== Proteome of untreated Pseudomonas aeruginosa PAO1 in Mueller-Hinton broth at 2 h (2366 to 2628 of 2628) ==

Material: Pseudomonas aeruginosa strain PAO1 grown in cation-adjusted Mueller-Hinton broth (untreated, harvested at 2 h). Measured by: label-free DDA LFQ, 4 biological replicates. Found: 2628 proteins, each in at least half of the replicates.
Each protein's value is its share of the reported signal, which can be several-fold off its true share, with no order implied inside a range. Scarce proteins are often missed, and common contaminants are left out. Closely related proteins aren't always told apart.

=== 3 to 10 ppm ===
Acetylornithine deacetylase (argE); Probable 2-ketoarginine decarboxylase AruI (aruI); Heme uptake outer membrane receptor HasR (hasR); Histidine ammonia-lyase (hutH); Leucine dehydrogenase (ldh); Fucose-binding lectin PA-IIL (lecB); Periplasmic nitrate reductase (napA); PilZ domain-containing protein (PA0012); Lipoprotein (PA0062); Probable Resistance-Nodulation-Cell Division (RND) efflux membrane fusion protein (PA0156); Probable two-component response regulator (PA0179); Retropepsin-like aspartic endopeptidase domain-containing protein (PA0462); Probable transcriptional regulator (PA0479); Probable bacteriophage protein (PA0619); Uncharacterized protein (PA0644); Uncharacterized protein (PA0648); Phage neck terminator protein gp12-like domain-containing protein (PA0910); Glucose/Sorbosone dehydrogenase domain-containing protein (PA1112); Carboxypeptidase regulatory-like domain-containing protein (PA1324); TPM domain-containing protein (PA1450); Probable transcriptional regulator (PA2020); Probable hydrolase (PA2419); Probable acyl-CoA dehydrogenase (PA2550).
Probable AMP-binding enzyme (PA2555); Probable transcriptional regulator (PA2588); Probable transcriptional regulator (PA2601); Sulfurtransferase complex subunit TusB (PA2607); Uncharacterized protein (PA2720); Uncharacterized protein (PA3018); Putative aldolase class 2 protein PA3430 (PA3430); NADPH-dependent FMN reductase-like domain-containing protein (PA3446); DUF2239 family protein (PA3765); cytochrome-c oxidase (PA4133); DUF4350 domain-containing protein (PA4321); Transcriptional regulator HTH-type FeoC domain-containing protein (PA4357); Ferrous iron transporter FeoA-like domain-containing protein (PA4359); Probable acyl-CoA dehydrogenase (PA4435); DUF1780 domain-containing protein (PA4535); Band 7 domain-containing protein (PA4582); Phenazine biosynthesis protein PhzD2 (phzD2/phzD1); 2-aminobenzoylacetyl-CoA thioesterase (pqsE); 3-dehydroshikimate dehydratase (quiC1); GDP-6-deoxy-D-mannose reductase (rmd); Toxin Tse2 (tse2); UPI00000BF321; Urease subunit beta (ureB).
Lipopolysaccharide heptosyltransferase 1 (waaC).

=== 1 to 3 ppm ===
Probable alginate O-acetylase AlgJ (algJ); AMB antimetabolite synthetase AmbB (ambB); Beta-lactamase (ampC); Transcription factor AmrZ (amrZ); Periplasmic beta-glucosidase (bglX); Probable coniferyl aldehyde dehydrogenase (calB); Chitin-binding protein CbpD (cbpD); Hydrogenobyrinate a,c-diamide synthase (cobB); NAD-dependent protein deacylase 2 (cobB2); Chloroperoxidase (cpo); CsaA protein (csaA); Probable deoxyguanosinetriphosphate triphosphohydrolase (dgt); DhcR, transcriptional regulator (dhcR); tRNA-dihydrouridine synthase B (dusB); Ethanolamine ammonia-lyase large subunit (eutB).
HTH-type transcriptional regulator ExsA (exsA); Beta-ketoacyl-[acyl-carrier-protein] synthase III (fabH); Cell division protein FtsQ (ftsQ); Alpha-1,4 glucan phosphorylase (glgP); Hydrogen cyanide synthase subunit HcnA (hcnA); Hydrogen cyanide synthase subunit HcnB (hcnB); Hydrogen cyanide synthase subunit HcnC (hcnC); Formimidoylglutamate deiminase (hutF); Aminopeptidase (lap); K(+)/H(+) antiporter NhaP2 (nhaP2); Protein NirF (nirF); Siroheme decarboxylase NirL subunit (nirL); Probable outer membrane protein (opmD); Pyoverdine export outer membrane protein OpmQ (opmQ); Outer membrane protein OprJ (oprJ).
Protein ElaA (PA0115); Hemolysin (PA0122); Probable Resistance-Nodulation-Cell Division (RND) efflux membrane fusion protein (PA0157); Probable Resistance-Nodulation-Cell Division (RND) efflux transporter (PA0158); Probable transcriptional regulator (PA0167); Carboxymuconolactone decarboxylase-like domain-containing protein (PA0269); DUF2292 domain-containing protein (PA0284); Uncharacterized protein (PA0312); DUF2868 domain-containing protein (PA0345); TPM domain-containing protein (PA0536); Methyltransferase type 11 domain-containing protein (PA0558); Carboxymuconolactone decarboxylase-like domain-containing protein (PA0565); UPF0229 protein PA0587 (PA0587); Probable binding protein component of ABC transporter (PA0602); Uncharacterized protein (PA0613).
Uncharacterized protein (PA0616); Probable bacteriophage protein (PA0617); Probable bacteriophage protein (PA0620); Phage tail assembly protein (PA0624); Phage tail protein (PA0626); Glycoside hydrolase family 19 protein (PA0629); Uncharacterized protein (PA0630); Phage tail protein (PA0633); Phage tail assembly chaperone (PA0634); Bacteriophage tail tape measure C-terminal domain-containing protein (PA0636); Phage tail protein (PA0637); Probable bacteriophage protein (PA0638); NlpC/P60 domain-containing protein (PA0639); Probable bacteriophage protein (PA0640); Probable bacteriophage protein (PA0641).
Uncharacterized protein (PA0642); Uncharacterized protein (PA0643); Probable HIT family protein (PA0656); DUF4824 family protein (PA0735); DUF2157 domain-containing protein (PA0736); Cyclohexane-1-carbonyl-CoA dehydrogenase (PA0746); DUF3509 domain-containing protein (PA0805); Tryptophan synthase beta chain-like PALP domain-containing protein (PA0851); Probable oxidoreductase (PA0853); Probable transcriptional regulator (PA0876); Uncharacterized protein (PA0922); Probable glutathione S-transferase (PA1033); Methyltransferase domain-containing protein (PA1088); Diguanylate cyclase (PA1181); Putative quercetin 2,3-dioxygenase PA1205 (PA1205).
Probable NAD(P)H dehydrogenase (PA1225); Probable transcriptional regulator (PA1226); Glutathione peroxidase (PA1287); Metal/formaldehyde-sensitive transcriptional repressor (PA1298); Probable short-chain dehydrogenase (PA1330); ATP-grasp domain-containing protein (PA1345); Probable sodium:solute symport protein (PA1418); Probable cation-transporting P-type ATPase (PA1429); NodB homology domain-containing protein (PA1517); Uncharacterized protein PA1545 (PA1545); Transmembrane protein (PA1652); Inner membrane ABC transporter permease protein YejB (PA1809); SnoaL-like domain-containing protein (PA1817); Probable oxidoreductase (PA1880); Uncharacterized protein (PA1889).
Probable glutathione S-transferase (PA1890); Probable transcriptional regulator (PA1961); MmcQ/YjbR family DNA-binding protein (PA1995); Probable transcriptional regulator (PA2010); Efflux pump membrane transporter (PA2018); Probable hydrolase (PA2067); Probable carbamoyl transferase (PA2069); Probable transcriptional regulator (PA2270); (S)-ureidoglycine aminohydrolase cupin domain-containing protein (PA2318); DUF1654 domain-containing protein (PA2381); PepSY domain-containing protein (PA2403); High-affinity zinc uptake system protein ZnuA (PA2407); Probable thioesterase (PA2411); Amidohydrolase 3 domain-containing protein (PA2448); POTRA domain-containing protein (PA2463).
SMI1/KNR4 family protein (PA2503); Immunity protein Imm33 domain-containing protein (PA2504); Probable transcriptional regulator (PA2534); Probable chemotaxis transducer (PA2573); Methyltransferase type 11 domain-containing protein (PA2679); NADPH:quinone reductase (PA2680); Transmembrane protein (PA2761); AB hydrolase-1 domain-containing protein (PA2764); GAF domain-containing protein (PA2822); histidine kinase (PA2824); Terminase (PA2868); Probable sigma-70 factor, ECF subfamily (PA2896); Probable chemotaxis transducer (PA2920); FAD-binding PCMH-type domain-containing protein (PA3026); Bleomycin resistance protein (PA3127).
Amidohydrolase-related domain-containing protein (PA3170); Probable permease of ABC sugar transporter (PA3189); YCII-related domain-containing protein (PA3202); LTXXQ domain protein (PA3205); Probable ATP-binding component of ABC transporter (PA3212); 3-phosphoglycerate kinase (PA3224); N-acetyltransferase (PA3230); ABC transporter substrate-binding protein (PA3250); Sel1 repeat family protein (PA3259); Phospholipid/glycerol acyltransferase domain-containing protein (PA3267); Probable FAD-dependent monooxygenase (PA3328); Phthiocerol/phthiodiolone dimycocerosyl transferase (PA3329); Uncharacterized PhzA/B-like protein PA3332 (PA3332); Class I SAM-dependent methyltransferase (PA3335); 2-oxoisovalerate dehydrogenase subunit beta (PA3416).
Probable molybdopterin-binding protein (PA3441); tRNA-uridine aminocarboxypropyltransferase (PA3606); Probable sodium/hydrogen antiporter (PA3660); Probable Resistance-Nodulation-Cell Division (RND) efflux transporter (PA3676); Probable transcriptional regulator (PA3689); Probable sodium/hydrogen antiporter (PA3739); PepSY domain-containing protein (PA3789); Probable sodium:sulfate symporter (PA3839); Probable permease of ABC taurine transporter (PA3936); Endonuclease/exonuclease/phosphatase domain-containing protein (PA3958); DUF218 domain-containing protein (PA3985); CidA/LrgA family protein (PA4014); DUF934 domain-containing protein (PA4129); Probable sulfite or nitrite reductase (PA4130); Probable iron-sulfur protein (PA4131).
HTH gntR-type domain-containing protein (PA4132); Luciferase-like domain-containing protein (PA4155); FMN-binding negative transcriptional regulator (PA4182); Probable transcriptional regulator (PA4185); Probable AMP-binding enzyme (PA4198); RDD domain-containing protein (PA4318); Lipid/polyisoprenoid-binding YceI-like domain-containing protein (PA4340); Probable Resistance-Nodulation-Cell Division (RND) efflux transporter (PA4375); histidine kinase (PA4398); CN hydrolase domain-containing protein (PA4475); ABC-type dipeptide transporter (PA4506); Probable chemotaxis transducer (PA4520); Probable major facilitator superfamily (MFS) transporter (PA4622); Probable hemin degrading factor (PA4709); Uncharacterized HTH-type transcriptional regulator PA4778 (PA4778).
MaoC-like domain-containing protein (PA4788); GP-PDE domain-containing protein (PA4792); DUF4136 domain-containing protein (PA4793); Probable transcriptional regulator (PA4902); Probable transcriptional regulator (PA4987); Heptose kinase (PA5008); Peptidase M48 domain-containing protein (PA5047); Poly(3-hydroxyalkanoate) granule-associated protein PhaI (PA5061); RidA family protein (PA5083); Exo-alpha-sialidase (PA5136); Probable short-chain dehydrogenase (PA5150); Probable permease of ABC transporter (PA5154); Multidrug resistance protein (PA5159); TIGR02449 family protein (PA5226); Probable aromatic hydrocarbon reductase (PA5236).
Lipoprotein (PA5359); Probable peptide chain release factor (PA5470); PhoU domain-containing protein (PA5473); 3-carboxy-cis,cis-muconate cycloisomerase (pcaB); Regulatory protein PcrH (pcrH); Probable pyridoxamine 5'-phosphate oxidase (phzG1); Translocator outer membrane protein PopD (popD); Periplasmic gluconolactonase, PpgL (ppgL); Coenzyme PQQ synthesis protein B (pqqB); dTDP-Rha:alpha-D-Gal-diphosphoundecaprenol alpha-1,3-rhamnosyltransferase (pslC); Membrane protein component of ABC phosphate transporter (pstC); Phosphocarrier protein HPr (ptsH); Pyoverdine biosynthesis protein PvdE (pvdE); PvdN (pvdN); PvdP (pvdP).
Pyocin-S2 (pys2); HTH-type quorum-sensing regulator RhlR (rhlR); Ribosome modulation factor (rmf); Alkanesulfonate monooxygenase (ssuD); Type VI lipase adapter protein Tla3 (tla3); Peptidoglycan muramidase Tse3 (tse3); Immune protein Tsi2 (tsi2); Immune protein Tsi3 (tsi3); UPI000188FCAE; UPI000188FE5A; UPI000188FFEC; UPI0003D5AC24; Uracil permease (uraA); Urease subunit gamma (ureA); UvrABC system protein C (uvrC).
Chemotaxis protein CheW (wspD); Type II secretion system protein N (xcpP).

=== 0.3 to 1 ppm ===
Secreted exoenzyme S (exoS); Phage late control D family protein (PA0628); PhzF family phenazine biosynthesis protein (PA1367); UPI00018A58B8.